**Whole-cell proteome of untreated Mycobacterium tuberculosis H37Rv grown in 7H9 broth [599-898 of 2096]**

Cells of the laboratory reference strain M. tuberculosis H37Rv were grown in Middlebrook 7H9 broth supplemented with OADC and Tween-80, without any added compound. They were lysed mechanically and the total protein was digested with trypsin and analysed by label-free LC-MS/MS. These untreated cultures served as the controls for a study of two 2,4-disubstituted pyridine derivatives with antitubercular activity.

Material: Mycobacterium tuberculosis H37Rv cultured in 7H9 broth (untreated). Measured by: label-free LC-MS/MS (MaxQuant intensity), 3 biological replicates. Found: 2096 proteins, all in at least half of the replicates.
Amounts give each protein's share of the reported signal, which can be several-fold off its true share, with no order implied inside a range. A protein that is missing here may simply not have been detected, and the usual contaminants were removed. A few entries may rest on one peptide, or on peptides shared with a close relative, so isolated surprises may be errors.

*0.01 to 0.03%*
- Biotin-dependent long chain acyl-coenzyme A carboxylase beta4 subunit (accD4)
- Putative alcohol dehydrogenase D (adhD)
- Alkyl hydroperoxide reductase E (ahpE)
- Probable aldehyde dehydrogenase AldC (aldC)
- N-acetyl-gamma-glutamyl-phosphate reductase (argC)
- 3-dehydroquinate synthase (aroB)
- Aspartate--tRNA(Asp/Asn) ligase (aspS)
- ATP synthase epsilon chain (atpC)
- Hydrophilic compounds import ATP-binding/permease protein BacA (bacA)
- ATPase BagB (bagB)
- Putative peroxiredoxin Rv1608c (bcpB)
- 3-methyl-2-oxobutanoate dehydrogenase subunit beta (bkdB)
- Carboxylic acid reductase (car)
- Coproporphyrinogen III oxidase (cgoX)
- Coproheme decarboxylase (chdC)
- Cholesterol oxidase (choD)
- Hydroxyacyl-CoA dehydrogenase ChsB1 (chsB1)
- CinA-like protein (cinA)
- Citrate lyase subunit beta-like protein (citE)
- ATP-dependent Clp protease ATP-binding subunit ClpX (clpX)
- Cyclopropane mycolic acid synthase 1 (cmaA1)
- Dephospho-CoA kinase (coaE)
- Nicotinate-nucleotide--dimethylbenzimidazole phosphoribosyltransferase (cobT)
- Probable cation-transporting ATPase I (ctpI)
- Probable integral membrane cytochrome D ubiquinol oxidase (subunit I) CydA (cytochrome BD-I oxidase subunit I) (cydA)
- Sulfur carrier protein CysO (cysO)
- Putative succinyl-diaminopimelate desuccinylase DapE (dapE)
- D-alanine--D-alanine ligase (ddl)
- Deoxyguanosinetriphosphate triphosphohydrolase-like protein (dgt)
- Decaprenylphosphoryl-2-keto-beta-D-erythro-pentose reductase (dprE2)
- 1-deoxy-D-xylulose-5-phosphate synthase (dxs)
- ESX-1 secretion system ATPase EccB1 (eccB1)
- ESX-5 secretion system ATPase EccB5 (eccB5)
- ESX-1 secretion system protein EccCa1 (eccCa1)
- ESX-1 secretion system protein EccE1 (eccE1)
- Probable enoyl-CoA hydratase EchA14 (echA14)
- Probable enoyl-CoA hydratase EchA5 (enoyl hydrase) (unsaturated acyl-CoA hydratase) (crotonase) (echA5)
- Possible enoyl-CoA hydratase EchA9 (enoyl hydrase) (unsaturated acyl-CoA hydratase) (crotonase) (echA9)
- Elongation factor P (efp)
- N-acetyltransferase Eis (eis)
- Probable arabinosyltransferase A (embA)
- Probable arabinosyltransferase B (embB)
- Probable arabinosyltransferase C (embC)
- Transcriptional regulatory protein EmbR (embR)
- Type 1 encapsulin shell protein (enc)
- Probable epoxide hydrolase EphC (epoxide hydratase) (ephC)
- Epoxide hydrolase EphG (ephG)
- Probable nucleotide-sugar epimerase EpiA (epiA)
- Malonyl CoA-acyl carrier protein transacylase (fabD)
- 3-alpha-(or 20-beta)-hydroxysteroid dehydrogenase (fabG3)
- Steroid 3-ketoacyl-CoA thiolase FadA6 (fadA6)
- Probable NADPH quinone oxidoreductase FadB4 (NADPH:quinone reductase) (zeta-crystallin) (fadB4)
- Probable medium chain fatty-acid-CoA ligase FadD14 (fatty-acid-CoA synthetase) (fatty-acid-CoA synthase) (fadD14)
- Medium/long-chain-fatty-acid--CoA/3-oxocholest-4-en-26-oate--CoA ligase (fadD19)
- Long-chain-fatty-acid--AMP ligase FadD23 (fadD23)
- Long-chain-fatty-acid--AMP ligase FadD26 (fadD26)
- 4-hydroxyphenylalkanoate adenylyltransferase (fadD29)
- Medium/long-chain-fatty-acid--CoA ligase FadD6 (fadD6)
- Medium/long-chain-fatty-acid--CoA ligase FadD8 (fadD8)
- Acyl-CoA dehydrogenase FadE12 (fadE12)
- Possible acyl-CoA dehydrogenase FadE19 (MMGC) (fadE19)
- Probable acyl-CoA dehydrogenase FadE20 (fadE20)
- Acyl-CoA dehydrogenase FadE7 (fadE7)
- Probable acyl-CoA dehydrogenase FadE8 (fadE8)
- HTH-type transcriptional activator FasR (fasR)
- Phosphoenolpyruvate transferase (fbiA)
- Bifunctional F420 biosynthesis protein FbiB (fbiB)
- FHA domain-containing protein FhaB (fhaB)
- Dihydrofolate synthase/folylpolyglutamate synthase (folC)
- Probable glutamate decarboxylase GadB (gadB)
- UDP-glucose 4-epimerase (galE1)
- galE3
- Probable gamma-glutamyltranspeptidase precursor GgtB (gamma-glutamyltransferase) (glutamyl transpeptidase) (ggtB)
- Alpha-1,4-glucan:maltose-1-phosphate maltosyltransferase (glgE)
- Phosphoglucosamine mutase (glmM)
- Glycerol-3-phosphate dehydrogenase 2 (glpD2)
- Probable 6-phosphogluconate dehydrogenase (gnd2)
- Glutamyl-tRNA reductase (hemA)
- Serine protease Hip1 (hip1)
- Histidinol dehydrogenase (hisD)
- Histone-like protein Rv3852 (hns)
- Ribosome hibernation promotion factor (hpf)
- Heat-inducible transcription repressor HrcA (hrcA)
- Isoleucine--tRNA ligase (ileS)
- L-threonine dehydratase biosynthetic IlvA (ilvA)
- Acetolactate synthase large subunit IlvG (ilvG)
- Alpha-keto-acid decarboxylase (kdc)
- 3-isopropylmalate dehydratase large subunit (leuC)
- 3-isopropylmalate dehydratase small subunit (leuD)
- LexA repressor (lexA)
- DNA ligase A (ligA)
- Probable lipase LipE (lipE)
- Esterase LipI (lipI)
- Putative acetyl-hydrolase LipR (lipR)
- Probable conserved lipoprotein LppZ (lppZ)
- Lipoprotein LpqB (lpqB)
- Beta-hexosaminidase LpqI (lpqI)
- Lipoprotein LpqN (lpqN)
- Lipid uptake coordinator A (lucA)
- Diaminopimelate decarboxylase (lysA)
- Lysylphosphatidylglycerol biosynthesis bifunctional protein LysX (lysX)
- Maltokinase (mak)
- Probable mannose-6-phosphate isomerase ManA (phosphomannose isomerase) (phosphomannoisomerase) (PMI) (phosphohexoisomerase) (phosphohexomutase) (manA)
- Methionine aminopeptidase 1 (map-1)
- Nucleoside triphosphate pyrophosphohydrolase (mazG)
- Phenyloxazoline synthase MbtB (mbtB)
- Peptide synthetase MbtE (peptide synthase) (mbtE)
- Mycothiol S-conjugate amidase (mca)
- CysO-cysteine peptidase (mec)
- Putative isochorismate synthase MenF (menF)
- Cystathionine gamma-synthase (metB)
- Methionine--tRNA ligase (metG)
- O-succinylhomoserine sulfhydrylase (metZ)
- Pre-mycofactocin synthase (mftD)
- Mycolic acid methyltransferase MmaA1 (mmaA1)
- Probable methylmalonate-semialdehyde dehydrogenase MmsA (methylmalonic acid semialdehyde dehydrogenase) (MMSDH) (mmsA)
- Probable molybdenum cofactor guanylyltransferase (mobA)
- Molybdopterin molybdenumtransferase 1 (moeA1)
- Response regulator MprA (mprA)
- Immunogenic protein MPT63 (mpt63)
- Cell surface glycolipoprotein MPT83 (mpt83)
- Probable restriction system protein Mrr (mrr)
- S-nitrosomycothiol reductase MscR (mscR)
- L-cysteine:1D-myo-inositol 2-amino-2-deoxy-alpha-D-glucopyranoside ligase (mshC)
- UDP-N-acetylglucosamine 1-carboxyvinyltransferase (murA)
- UDP-N-acetylmuramoyl-tripeptide--D-alanyl-D-alanine ligase (murF)
- Glutamine-dependent NAD(+) synthetase (nadE)
- Nitrate reductase alpha subunit (narG)
- Probable transcriptional regulatory protein NarL (narL)
- Type II NADH:quinone oxidoreductase Ndh (ndh)
- R2-like ligand binding oxidase (nrdB)
- Vitamin B12-dependent ribonucleoside-diphosphate reductase (nrdZ)
- Endonuclease III (nth)
- NADH-quinone oxidoreductase subunit D (nuoD)
- NADH-quinone oxidoreductase subunit E (nuoE)
- Transcription termination/antitermination protein NusA (nusA)
- Trehalose-6-phosphate synthase (otsA)
- Pup--protein ligase (pafA)
- Probable chromosome partitioning protein ParA (parA)
- Serine protease PepD (pepD)
- Prephenate dehydratase (pheA)
- Phenylalanine--tRNA ligase alpha subunit (pheS)
- Protein PhoH2 (phoH2)
- Possible two component system response transcriptional positive regulator PhoP (phoP)
- Phosphate-specific transport system accessory protein PhoU homolog 1 (phoU1)
- Serine/threonine-protein kinase PknA (pknA)
- Serine/threonine-protein kinase PknF (pknF)
- Serine/threonine-protein kinase PknG (pknG)
- Serine/threonine-protein kinase PknH (pknH)
- Mycocerosic acid synthase-like polyketide synthase (pks5)
- ponA2
- Probable peptidyl-prolyl cis-trans isomerase B (ppiB)
- Phosphoribosyl isomerase A (priA)
- 2-methylcitrate dehydratase (prpD)
- Transcriptional regulatory protein PrrA (prrA)
- Serine/threonine protein phosphatase PstP (pstP)
- Triple specificity protein phosphatase PtpB (ptpB)
- Adenylosuccinate synthetase (purA)
- Probable adenylosuccinate lyase PurB (adenylosuccinase) (ASL) (ASASE) (purB)
- Phosphoribosylamine--glycine ligase (purD)
- N5-carboxyaminoimidazole ribonucleotide synthase (purK)
- Phosphoribosylformylglycinamidine synthase subunit PurQ (purQ)
- purT
- Aspartate carbamoyltransferase catalytic subunit (pyrB)
- CTP synthase (pyrG)
- Cytochrome bc1 complex cytochrome c subunit (qcrC)
- Bifunctional (p)ppGpp synthase/hydrolase RelA (relA)
- Riboflavin synthase (ribE)
- 6,7-dimethyl-8-ribityllumazine synthase (ribH)
- Copper-sensing transcriptional repressor RicR (ricR)
- Ribonuclease PH (rph)
- Large ribosomal subunit protein bL32 (rpmF)
- DNA-directed RNA polymerase subunit omega (rpoZ)
- Small ribosomal subunit protein bS20 (rpsT)
- Putative 4-hydroxy-4-methyl-2-oxoglutarate aldolase (rraA)
- Anti-sigma-K factor RskA (rskA)
- Possible transcriptional regulatory protein (probably MarR-family) (Rv0042c)
- Possible oxidoreductase (Rv0044c)
- Uncharacterized protein (Rv0108c)
- Elongation factor G-like protein (Rv0120c)
- Possible oxidoreductase (Rv0161)
- Probable conserved Mce associated transmembrane protein (Rv0176)
- Probable conserved Mce associated protein (Rv0177)
- Probable conserved transmembrane protein (Rv0180c)
- Probable succinate dehydrogenase [membrane anchor subunit] (succinic dehydrogenase) (Rv0249c)
- Probable conserved membrane protein (Rv0347)
- Probable conserved membrane protein (Rv0361)
- Conserved protein (Rv0390)
- Possible conserved membrane protein (Rv0412c)
- Putative conserved ATPase (Rv0435c)
- Conserved protein (Rv0443)
- Probable aldehyde dehydrogenase (Rv0458)
- Uncharacterized HTH-type transcriptional regulator Rv0474 (Rv0474)
- Uncharacterized protein Rv0497 (Rv0497)
- Putative DNA-binding protein Rv0500A (Rv0500A)
- Conserved protein (Rv0523c)
- Conserved protein (Rv0543c)
- Uncharacterized protein Rv0738 (Rv0738)
- Conserved protein (Rv0760c)
- Conserved protein (Rv0787A)
- DUF3073 domain-containing protein (Rv0810c)
- Transcriptional regulatory protein (Rv0818)
- Conserved protein (Rv0854)
- Conserved hypothetical protein (Rv0863)
- 2,4-diaminopentanoate dehydrogenase C-terminal domain-containing protein (Rv0926c)
- 34 kDa antigenic protein homolog (Rv0954)
- Conserved protein (Rv1056)
- Uncharacterized NTE family protein Rv1063c (Rv1063c)
- DUF6542 domain-containing protein (Rv1111c)
- Probable GTP binding protein (Rv1112)
- Uncharacterized oxidoreductase Rv1144 (Rv1144)
- Putative pterin-4-alpha-carbinolamine dehydratase (Rv1159A)
- Unknown protein (Rv1192)
- Multidrug efflux system ATP-binding protein Rv1218c (Rv1218c)
- Probable O-methyltransferase Rv1220c (Rv1220c)
- Conserved protein (Rv1232c)
- Probable oxidoreductase (Rv1257c)
- F420H(2)-dependent quinone reductase Rv1261c (Rv1261c)
- Protein Rv1269c (Rv1269c)
- Putative threonylcarbamoyl-AMP synthase (Rv1301)
- Membrane protein Rv1476 (Rv1476)
- Uncharacterized protein Rv1480 (Rv1480)
- Conserved protein (Rv1498A)
- Uncharacterised methyltransferase Rv1498c (Rv1498c)
- Conserved protein (Rv1593c)
- Conserved protein (Rv1598c)
- Probable nonspecific lipid-transfer protein (Rv1627c)
- Conserved protein (Rv1637c)
- Unknown protein (Rv1676)
- Probable O-methyltransferase Rv1703c (Rv1703c)
- Uncharacterized protein Rv1708 (Rv1708)
- Conserved protein (Rv1769)
- Conserved protein (Rv1770)
- Possible integral membrane protein (Rv1779c)
- Conserved protein (Rv1780)
- Uncharacterized protein Rv1829 (Rv1829)
- Possible oxidoreductase (Rv1855c)
- Conserved protein (Rv1875)
- Uncharacterized protein (Rv1894c)
- Putative S-adenosyl-L-methionine-dependent methyltransferase Rv1896c (Rv1896c)
- Uncharacterized protein Rv1899c (Rv1899c)
- Conserved protein (Rv2135c)
- Conserved protein (Rv2161c)
- Conserved protein (Rv2172c)
- Uncharacterized protein Rv2197c (Rv2197c)
- Uncharacterized protein Rv2219 (Rv2219)
- Uncharacterized protein Rv2305 (Rv2305)
- Conserved protein (Rv2314c)
- Conserved protein (Rv2315c)
- Conserved protein (Rv2327)
- Conserved protein (Rv2409c)
- AAA+ ATPase domain-containing protein (Rv2426c)
- Putative trans-acting enoyl reductase Rv2449c (Rv2449c)
- Thioredoxin-like reductase Rv2466c (Rv2466c)
- Conserved protein (Rv2510c)
- Possible conserved membrane protein (Rv2520c)
- Long conserved protein (Rv2566)
- Uncharacterized protein Rv2567 (Rv2567)
- AP-4-A phosphorylase (Rv2613c)
- Conserved protein (Rv2680)
- Conserved protein (Rv2749)
- Conserved protein (Rv2778c)
- Uncharacterized zinc protease Rv2782c (Rv2782c)
- Uncharacterized protein Rv2895c (Rv2895c)
- Uncharacterized protein Rv2901c (Rv2901c)
- Probable transcriptional regulatory protein (probably AsnC-family) (Rv3050c)
- Conserved protein (Rv3091)
- Hypothetical oxidoreductase (Rv3093c)
- Uncharacterized response regulatory protein Rv3143 (Rv3143)
- Conserved protein (Rv3169)
- Unknown protein (Rv3196A)
- Probable transcriptional regulatory protein (probably TetR-family) (Rv3295)
- Putative S-adenosyl-L-methionine-dependent methyltransferase Rv3399 (Rv3399)
- Probable short-chain type dehydrogenase/reductase (Rv3485c)
- HTH-type transcriptional regulator Rv3575c (Rv3575c)
- Probable conserved transmembrane protein rich in alanine and arginine and proline (Rv3604c)
- Probable conserved transmembrane protein (Rv3645)
- Conserved protein (Rv3678c)
- Conserved protein (Rv3688c)
- Conserved protein (Rv3719)
- Possible dehydrogenase (Rv3726)
- Conserved protein (Rv3732)
- Uncharacterized protein Rv3778c (Rv3778c)
- Uncharacterized protein Rv3788 (Rv3788)
- L-serine dehydratase (sdaA)
- Probable succinate dehydrogenase (flavoprotein subunit) SdhA (succinic dehydrogenase) (fumarate reductase) (fumarate dehydrogenase) (fumaric hydrogenase) (sdhA)
- Protein translocase subunit SecF (secF)
- Trehalose import ATP-binding protein SugC (sugC)
- Probable diacyglycerol O-acyltransferase Tgs4 (tgs4)
- Homoserine kinase (thrB)
- Trehalose synthase/amylase TreS (treS)
- tRNA (adenine(58)-N(1))-methyltransferase TrmI (trmI)
- Thioredoxin reductase (trxB)
- Possible GTP-binding translation elongation factor TypA (tyrosine phosphorylated protein A) (GTP-binding protein) (typA)
- UvrABC system protein A (uvrA)
- Putative antitoxin VapB10 (vapB10)
- Putative antitoxin VapB36 (vapB36)
- Ribonuclease VapC10 (vapC10)
- Membrane protein insertase YidC (yidC)
- Glucose-6-phosphate 1-dehydrogenase 2 (zwf2)